# Gallus gallus TBXAS1 – Uncharacterized protein [F1P4G4]

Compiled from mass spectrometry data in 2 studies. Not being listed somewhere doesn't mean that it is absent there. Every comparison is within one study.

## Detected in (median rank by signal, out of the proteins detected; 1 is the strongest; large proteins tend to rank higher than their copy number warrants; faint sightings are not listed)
- liver [rank 3500 of 5300 (1 study)]

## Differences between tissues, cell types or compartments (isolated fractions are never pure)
- Gallus gallus embryo cells | migrasomes (collagen) vs cell body | 2.9x higher (n=3)
- Gallus gallus embryo cells | migrasomes (trypsin) vs cell body | 2.8x higher (n=2)